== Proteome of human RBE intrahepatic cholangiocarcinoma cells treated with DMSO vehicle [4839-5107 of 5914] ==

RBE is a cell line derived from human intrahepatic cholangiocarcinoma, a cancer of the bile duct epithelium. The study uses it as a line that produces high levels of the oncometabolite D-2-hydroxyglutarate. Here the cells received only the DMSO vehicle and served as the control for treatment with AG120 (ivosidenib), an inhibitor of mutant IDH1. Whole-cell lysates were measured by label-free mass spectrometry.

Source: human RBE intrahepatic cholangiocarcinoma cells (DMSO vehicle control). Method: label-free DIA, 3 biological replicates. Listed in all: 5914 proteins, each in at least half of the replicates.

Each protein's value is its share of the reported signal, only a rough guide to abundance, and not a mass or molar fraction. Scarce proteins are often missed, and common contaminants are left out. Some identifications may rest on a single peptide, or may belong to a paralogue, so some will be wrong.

- ANKRD17 [O75179]: 26 ppm
- ABL2 [P42684]: 26 ppm
- GRK2/GRK3 [P25098]: 26 ppm
- OPTN [Q96CV9]: 26 ppm
- DNASE2 [O00115]: 26 ppm
- CEP295 [Q9C0D2]: 26 ppm
- MED10 [Q9BTT4]: 26 ppm
- YTHDC2 [Q9H6S0]: 26 ppm
- POLR2D [O15514]: 26 ppm
- CACUL1 [Q86Y37]: 26 ppm
- ACTR5 [Q9H9F9]: 26 ppm
- MMAA [Q8IVH4]: 26 ppm
- MRPS2 [Q9Y399]: 26 ppm
- CES3 [Q6UWW8]: 26 ppm
- EPB41 [P11171]: 26 ppm
- BCL2L13 [Q9BXK5]: 26 ppm
- EXT1 [Q16394]: 26 ppm
- NR2F1 [P10589]: 26 ppm
- KIF18B [Q86Y91]: 26 ppm
- ARL15 [Q9NXU5]: 26 ppm
- GATB [O75879]: 26 ppm
- ARID4B [Q4LE39]: 26 ppm
- TIMM9 [Q9Y5J7]: 26 ppm
- HPF1 [A8MVJ9]: 26 ppm
- LSM14A [Q8ND56]: 26 ppm
- SH3PXD2B [A1X283]: 26 ppm
- DAPK1 [P53355]: 26 ppm
- GNAQ [P50148]: 26 ppm
- HECA [Q9UBI9]: 26 ppm
- AP1S2 [P56377]: 26 ppm
- CAMSAP1 [Q5T5Y3]: 26 ppm
- ABCB6 [Q9NP58]: 26 ppm
- PGBD5 [Q8N414]: 26 ppm
- ZC3H8 [Q8N5P1]: 26 ppm
- NMI [Q13287]: 26 ppm
- DOK1 [Q99704]: 26 ppm
- NRDC [O43847]: 26 ppm
- IGF2BP1 [Q9NZI8]: 26 ppm
- ZFP36L1 [Q07352]: 26 ppm
- GCC2 [Q8IWJ2]: 25 ppm
- ZNF621 [Q6ZSS3]: 25 ppm
- C1orf226 [A1L170]: 25 ppm
- GPATCH8 [Q9UKJ3]: 25 ppm
- ICMT [O60725]: 25 ppm
- PCF11 [O94913]: 25 ppm
- WHR1 [P49842]: 25 ppm
- ITM2B [Q9Y287]: 25 ppm
- DHX32 [Q7L7V1]: 25 ppm
- LRCH3 [Q96II8]: 25 ppm
- MED8 [Q96G25]: 25 ppm
- SLC39A7 [Q92504]: 25 ppm
- TRAPPC11 [Q7Z392]: 25 ppm
- PSMB8 [P28062]: 25 ppm
- WBP4 [O75554]: 25 ppm
- P3H2 [Q8IVL5]: 25 ppm
- ITGB1BP1 [O14713]: 25 ppm
- EIF1B [O60739]: 25 ppm
- CENPB [P07199]: 25 ppm
- EMSY [Q7Z589]: 25 ppm
- NOSIP [Q9Y314]: 25 ppm
- CRK [P46108]: 25 ppm
- RBM43 [Q6ZSC3]: 25 ppm
- HJURP [Q8NCD3]: 25 ppm
- RTN4IP1 [Q8WWV3]: 25 ppm
- AP5Z1 [O43299]: 25 ppm
- EHBP1L1 [Q8N3D4]: 25 ppm
- NFKBIB [Q15653]: 25 ppm
- TLE5 [Q08117]: 25 ppm
- IGFBP1 [P08833]: 25 ppm
- CXADR [P78310]: 25 ppm
- ZMYM3 [A6NHB5]: 25 ppm
- RC3H2 [Q9HBD1]: 25 ppm
- CLCN3 [P51790]: 25 ppm
- PLEKHF1 [Q96S99]: 25 ppm
- INTS14 [Q96SY0]: 25 ppm
- ANPEP [P15144]: 25 ppm
- SLC25A46 [Q96AG3]: 25 ppm
- SAG [P10523]: 25 ppm
- PROX2 [Q3B8N5]: 25 ppm
- STXBP2 [Q15833]: 25 ppm
- CCDC43 [Q96MW1]: 25 ppm
- C6orf120 [Q7Z4R8]: 25 ppm
- ZNF511 [Q8NB15]: 25 ppm
- CHST4 [Q8NCG5]: 25 ppm
- GPR107 [Q5VW38]: 25 ppm
- ITGB2 [P05107]: 25 ppm
- AFTPH [Q6ULP2]: 25 ppm
- DHRS1 [Q96LJ7]: 25 ppm
- SLC27A1 [Q6PCB7]: 25 ppm
- NUB1 [Q9Y5A7]: 25 ppm
- CCDC32 [Q9BV29]: 25 ppm
- RHOF [Q9HBH0]: 25 ppm
- MCRIP2 [Q9BUT9]: 25 ppm
- DR1 [Q01658]: 25 ppm
- SGTB [Q96EQ0]: 25 ppm
- TAF13 [Q15543]: 25 ppm
- APOOL [Q6UXV4]: 25 ppm
- ZNF525/ZNF888/ZNF28/… [Q8N782]: 25 ppm
- RDH10 [Q8IZV5]: 25 ppm
- PNPLA2 [Q96AD5]: 25 ppm
- ALKBH7 [Q9BT30]: 25 ppm
- FZD6 [O60353]: 24 ppm
- ANAPC16 [Q96DE5]: 24 ppm
- CTIF [O43310]: 24 ppm
- TOPBP1 [Q92547]: 24 ppm
- USP34 [Q70CQ2]: 24 ppm
- L2HGDH [Q9H9P8]: 24 ppm
- SVIP [Q8NHG7]: 24 ppm
- NUP85 [Q9BW27]: 24 ppm
- COX15 [Q7KZN9]: 24 ppm
- EXOC1 [Q9NV70]: 24 ppm
- SLC35F6 [Q8N357]: 24 ppm
- SIRT6 [Q8N6T7]: 24 ppm
- C2orf49 [Q9BVC5]: 24 ppm
- UBE2R2 [Q712K3]: 24 ppm
- PCNT [O95613]: 24 ppm
- POLE [Q07864]: 24 ppm
- TNFRSF12A [Q9NP84]: 24 ppm
- TONSL [Q96HA7]: 24 ppm
- GMEB2 [Q9UKD1]: 24 ppm
- MTA3 [Q9BTC8]: 24 ppm
- URB2 [Q14146]: 24 ppm
- TBC1D7 [Q9P0N9]: 24 ppm
- DPH5 [Q9H2P9]: 24 ppm
- PTPN9 [P43378]: 24 ppm
- PPA2 [Q9H2U2]: 24 ppm
- KCMF1 [Q9P0J7]: 24 ppm
- PIAS4 [Q8N2W9]: 24 ppm
- MLYCD [O95822]: 24 ppm
- ATP6V0C [P27449]: 24 ppm
- QSOX1 [O00391]: 24 ppm
- TSPAN4 [O14817]: 24 ppm
- WDR20 [Q8TBZ3]: 24 ppm
- SETD1A [O15047]: 24 ppm
- FAM114A2 [Q9NRY5]: 24 ppm
- CNOT9 [Q92600]: 24 ppm
- CAMLG [P49069]: 24 ppm
- PRXL2C [Q7RTV5]: 24 ppm
- LGR4 [Q9BXB1]: 24 ppm
- DNAJC21 [Q5F1R6]: 24 ppm
- LETMD1 [F8VP71]: 24 ppm
- C1orf50 [Q9BV19]: 24 ppm
- ZBTB45 [Q96K62]: 24 ppm
- NCBP2AS2 [Q69YL0]: 24 ppm
- KNSTRN [Q9Y448]: 24 ppm
- GNB4 [Q9HAV0]: 24 ppm
- VPS45 [Q9NRW7]: 24 ppm
- MRPS16 [Q9Y3D3]: 24 ppm
- EGLN1 [Q9GZT9]: 24 ppm
- COG8 [A0A087X1T3]: 24 ppm
- DMXL2 [Q8TDJ6]: 24 ppm
- FDX2 [Q6P4F2]: 24 ppm
- ZNF646 [O15015]: 24 ppm
- UIMC1 [Q96RL1]: 24 ppm
- CHST3 [Q7LGC8]: 24 ppm
- INTS10 [Q9NVR2]: 24 ppm
- RAB2B [Q8WUD1]: 24 ppm
- UBLCP1 [Q8WVY7]: 23 ppm
- YEATS2 [Q9ULM3]: 23 ppm
- MGAT4B [Q9UQ53]: 23 ppm
- DNAJB12 [Q9NXW2]: 23 ppm
- DAB2 [P98082]: 23 ppm
- RBIS [Q8N0T1]: 23 ppm
- OSBPL9 [Q96SU4]: 23 ppm
- WDR48 [Q8TAF3]: 23 ppm
- TSC2 [P49815]: 23 ppm
- ATP11A [P98196]: 23 ppm
- FAM98B [Q52LJ0]: 23 ppm
- WASHC2A [Q641Q2]: 23 ppm
- ANAPC4 [Q9UJX5]: 23 ppm
- LUZP1 [Q86V48]: 23 ppm
- FAM89A [Q96GI7]: 23 ppm
- TMEM209 [Q96SK2]: 23 ppm
- KDM6A [O15550]: 23 ppm
- BUB1B [O60566]: 23 ppm
- EVA1B [Q9NVM1]: 23 ppm
- ALKBH2 [Q6NS38]: 23 ppm
- LCMT2 [O60294]: 23 ppm
- ADGRG1 [Q9Y653]: 23 ppm
- SUPT20H [Q8NEM7]: 23 ppm
- MRPL30 [Q8TCC3]: 23 ppm
- CCDC82 [Q8N4S0]: 23 ppm
- TIMM17A [Q99595]: 23 ppm
- ILRUN [Q9H6K1]: 23 ppm
- NAV1 [Q8NEY1]: 23 ppm
- RALA [P11233]: 23 ppm
- NNMT [P40261]: 23 ppm
- DGKE [P52429]: 23 ppm
- SCAF4 [O95104]: 23 ppm
- REPIN1 [Q9BWE0]: 23 ppm
- FOXK2 [Q01167]: 23 ppm
- PLXNA3 [P51805]: 23 ppm
- ZKSCAN1 [P17029]: 23 ppm
- STX18 [Q9P2W9]: 23 ppm
- FAM20B [O75063]: 23 ppm
- VHL [P40337]: 23 ppm
- TBC1D10A [Q9BXI6]: 23 ppm
- FANCA [O15360]: 23 ppm
- UGT1A10 [Q9HAW8]: 23 ppm
- GTF2H2/GTF2H2C [Q13888]: 23 ppm
- NDUFAF7 [Q7L592]: 23 ppm
- BPTF [Q12830]: 23 ppm
- DOLPP1 [Q86YN1]: 23 ppm
- MBOAT7 [Q96N66]: 23 ppm
- SARG [Q9BW04]: 23 ppm
- PARP2 [Q9UGN5]: 23 ppm
- UBE2G1 [P62253]: 23 ppm
- RWDD4 [Q6NW29]: 23 ppm
- BAIAP2L1 [Q9UHR4]: 23 ppm
- PDZD8 [Q8NEN9]: 23 ppm
- TNPO2 [O14787]: 23 ppm
- SEC24D [O94855]: 23 ppm
- EEF2K [O00418]: 23 ppm
- CDK7 [P50613]: 23 ppm
- DERPC [P0CG12]: 23 ppm
- AGTPBP1 [Q9UPW5]: 23 ppm
- CCM2 [Q9BSQ5]: 23 ppm
- NOM1 [Q5C9Z4]: 23 ppm
- TIMM21 [Q9BVV7]: 23 ppm
- BCAR3 [O75815]: 23 ppm
- ACSF2 [Q96CM8]: 23 ppm
- CDC42SE1 [Q9NRR8]: 23 ppm
- ALG13 [Q9NP73]: 22 ppm
- MVB12B [Q9H7P6]: 22 ppm
- CENPT [Q96BT3]: 22 ppm
- C3 [P01024]: 22 ppm
- AKAP11 [Q9UKA4]: 22 ppm
- TTI2 [Q6NXR4]: 22 ppm
- DNAJB11 [Q9UBS4]: 22 ppm
- ERVK3-1 [B3KNS4]: 22 ppm
- SACS [Q9NZJ4]: 22 ppm
- CCDC97 [Q96F63]: 22 ppm
- MCUB [Q9NWR8]: 22 ppm
- LIMK1 [P53667]: 22 ppm
- GPRC5C [Q9NQ84]: 22 ppm
- MICOS13 [Q5XKP0]: 22 ppm
- TREX1 [Q9NSU2]: 22 ppm
- KDM1B [Q8NB78]: 22 ppm
- SARAF [Q96BY9]: 22 ppm
- OSBPL10 [Q9BXB5]: 22 ppm
- PDS5B [Q9NTI5]: 22 ppm
- SAC3D1 [A6NKF1]: 22 ppm
- EXT2 [Q93063]: 22 ppm
- TMEM179B [Q7Z7N9]: 22 ppm
- GOLIM4 [O00461]: 22 ppm
- CPNE7 [Q9UBL6]: 22 ppm
- IFT25 [Q9Y547]: 22 ppm
- PLOD2 [O00469]: 22 ppm
- PLD2 [O14939]: 22 ppm
- IRAK1 [P51617]: 22 ppm
- CREM [E9PAR2]: 22 ppm
- CTDSPL2 [Q05D32]: 22 ppm
- FANCI [Q9NVI1]: 22 ppm
- MYO5B [Q9ULV0]: 22 ppm
- BLOC1S4 [Q9NUP1]: 22 ppm
- RECQL5 [O94762]: 22 ppm
- TCEAL6/TCEAL3 [Q6IPX3]: 22 ppm
- ELF2 [Q15723]: 22 ppm
- CCDC9 [Q9Y3X0]: 22 ppm
- ESPL1 [Q14674]: 22 ppm
- KIAA1217 [Q5T5P2]: 22 ppm
- DDX55 [Q8NHQ9]: 22 ppm
- MZT2A [Q6P582]: 22 ppm
- RMND5A [Q9H871]: 22 ppm
- RIMOC1 [A6NDU8]: 22 ppm
- NAA80 [Q93015]: 22 ppm
- FYCO1 [Q9BQS8]: 22 ppm
- MTM1 [Q13496]: 22 ppm
- PNPLA6 [Q8IY17]: 22 ppm